## NADPH--cytochrome P450 reductase (Por), Rattus norvegicus [P00388]

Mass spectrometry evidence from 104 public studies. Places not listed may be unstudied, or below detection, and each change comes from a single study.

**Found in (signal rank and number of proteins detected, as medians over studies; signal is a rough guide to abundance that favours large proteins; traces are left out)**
- INS-1 cells | rank 120 of 5000 (1 study)
- INS-1 832/13 cells | rank 110 of 3200 (1 study)
- PC12 cells | rank 200 of 3600 (1 study)
- INS-1E cells | rank 310 of 6300 (2 studies, 270 to 360)
- Sertoli cells | rank 360 of 4400 (1 study)
- neurointermediate lobe of pituitary | rank 480 of 7400 (2 studies, 400 to 560)
- liver | rank 320 of 3000 (14 studies, middle half 200 to 400)
- spermatocytes | rank 410 of 4300 (1 study)
- cardiomyocyte-neuron co-culture | rank 310 of 2500 (1 study)
- R28 cells | rank 430 of 4200 (1 study)
- spermatids | rank 450 of 4200 (1 study)
- prostate | rank 440 of 3900 (1 study)
- liver microtissues | rank 230 of 880 (1 study)
- oligodendrocyte precursor cells | rank 450 of 3400 (1 study)
- NR8383 macrophages | rank 300 of 1300 (1 study)
- frontal cortex | rank 640 of 5800 (2 studies, 410 to 870)
- NR8383 cells | rank 510 of 3700 (2 studies, 290 to 730)
- ovary | rank 420 of 2400 (1 study)
- kidney tubules | rank 690 of 5900 (1 study)
- trigeminal ganglion | rank 640 of 4800 (1 study)
- primary hepatocytes | rank 460 of 2200 (1 study)
- skin | rank 280 of 780 (1 study)
- glomerulus | rank 840 of 6200 (1 study)
- lung | rank 770 of 5100 (3 studies, 770 to 870)
- lateral septum | rank 700 of 3800 (1 study)
- cultured neuronal cells | rank 930 of 6300 (1 study)
- atrial cardiomyocytes | rank 780 of 4400 (1 study)
- cortical neurons | rank 710 of 3300 (2 studies, 570 to 860)
- heart ventricle | rank 580 of 2100 (1 study)
- kidney | rank 830 of 4000 (6 studies, 700 to 1200)
- cardiomyocytes | rank 800 of 3500 (4 studies, 440 to 1300)
- left ventricle | rank 1000 of 5400 (1 study)
- cardiac fibroblasts | rank 760 of 2800 (1 study)
- C6 cells | rank 530 of 1300 (1 study)
- spinal cord | rank 1100 of 5500 (4 studies, 360 to 1100)
- hippocampus | rank 980 of 4400 (9 studies, middle half 920 to 1200)
- thymus | rank 920 of 3800 (1 study)
- heart left ventricle | rank 870 of 3300 (4 studies, 380 to 1200)
- right ventricle | rank 1200 of 5300 (1 study)
- brain | rank 1000 of 3200 (9 studies, middle half 840 to 1200)
- nucleus accumbens | rank 1400 of 5900 (2 studies, 860 to 2000)
- heart primordium | rank 1600 of 7200 (1 study)
- neocortex | rank 1100 of 3300 (1 study)
- left atrium | rank 1400 of 5600 (1 study)
- medial prefrontal cortex | rank 1300 of 4500 (1 study)
- bone marrow mesenchymal stromal cells | rank 1600 of 7300 (1 study)
- right atrium | rank 1500 of 5700 (1 study)
- cerebral cortex | rank 1200 of 3900 (1 study)
- cochlea | rank 880 of 2000 (1 study)
- heart | rank 1100 of 3100 (12 studies, middle half 870 to 1200)
- primitive heart tube | rank 1700 of 7100 (1 study)
- astrocytes | rank 1200 of 3700 (1 study)
- medial amygdala | rank 1400 of 4500 (1 study)
- cerebellar white matter | rank 1400 of 4900 (1 study)
- cerebellum molecular layer | rank 1600 of 5100 (1 study)
- submandibular gland | rank 1500 of 4700 (1 study)
- testis | rank 1200 of 3000 (4 studies, 1000 to 1400)
- RCS cells | rank 1300 of 3400 (1 study)
- spleen | rank 1200 of 2600 (1 study)
- spinal dorsal horn | rank 1100 of 1700 (1 study)
- skeletal muscle | rank 1400 of 2600 (2 studies, 1100 to 1700)

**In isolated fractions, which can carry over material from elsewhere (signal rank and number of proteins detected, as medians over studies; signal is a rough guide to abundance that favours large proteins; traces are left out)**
- L6 myoblasts, membranes | rank 87 of 6200 (1 study)
- INS-1E cells, membranes | rank 140 of 9300 (1 study)
- liver, microsomes | rank 230 of 5400 (1 study)
- frontal cortex, synaptosomes | rank 290 of 6700 (1 study)
- cardiomyocytes, membranes and myofilaments | rank 140 of 1500 (1 study)
- right ventricle, mitochondria | rank 230 of 2500 (1 study)
- cultured neurons, membranes | rank 230 of 2300 (1 study)
- brain, synaptic vesicles | rank 400 of 3200 (1 study)
- INS-1E cells, nucleus | rank 770 of 9300 (1 study)
- prefrontal cortex, synaptosomes | rank 470 of 1800 (1 study)
- hippocampus, synaptosomes | rank 520 of 2100 (1 study)
- hippocampus, synaptoneurosomes | rank 810 of 3800 (1 study)

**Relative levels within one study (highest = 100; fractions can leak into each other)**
- liver 100, kidney 30, lung 24, brain 20, down to skeletal muscle 10
- kidney 100, lung 72, testis 40, skeletal muscle 29
- liver 100, kidney 43, brain 31, testis 25
- fractions of INS-1E cells: membranes 100, whole 39, nucleus 28, cytoplasm 1

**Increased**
- angiotumoroids of primary rat breast tumor cells co-cultured with adipose-derived microvascular fragments in low-attachment culture vs spheroids of rat adipose-derived microvascular fragments grown in low-attachment culture | angiotumoroid (tumor cells plus microvascular fragments) vs microvascular fragment spheroid | 2-fold (n=4)

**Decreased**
- membrane-enriched fraction of rat L6 myoblast cell line differentiated into myotubes | 3 days of differentiation vs undifferentiated myoblasts | 1.4-fold (n=3)
- membrane-enriched fraction of rat L6 myoblast cell line differentiated into myotubes | 7-day myotubes vs undifferentiated myoblasts | 1.7-fold (n=3)

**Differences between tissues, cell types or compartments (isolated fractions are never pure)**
- Rattus norvegicus | brain vs liver | 3.2-fold lower (n=3)
- Rattus norvegicus | cardiac fibroblasts vs cardiomyocytes | 1.6-fold lower (n=3)
- femoral bone tissue of rats | defect callus with scaffold vs contralateral bone, diabetic rats, 21 days | 1.4-fold lower (n=4)
- Rattus norvegicus INS-1E cells | cytoplasm vs total lysate | 62-fold lower (n=3)
- Rattus norvegicus INS-1E cells | membrane fraction vs total lysate | 2-fold higher (n=3)
- Rattus norvegicus | kidney vs liver | 2.4-fold lower (n=3)
- heart tissue of rats | left atrium vs left ventricle | 1.8-fold lower (n=3)
- Rattus norvegicus | liver vs brain | 4.6-fold higher (n=8, technical repeats)
- Rattus norvegicus | skeletal muscle vs liver, both fresh frozen | 6.1-fold lower (n=4)
- Rattus norvegicus | leg muscle vs kidney | 3-fold lower (n=4)
- Rattus norvegicus | testis vs liver, both fresh frozen | 4.7-fold lower (n=4)
- Rattus norvegicus | testis vs kidney | 2.4-fold lower (n=4)
- Rattus norvegicus | testis vs liver | 3.7-fold lower (n=3)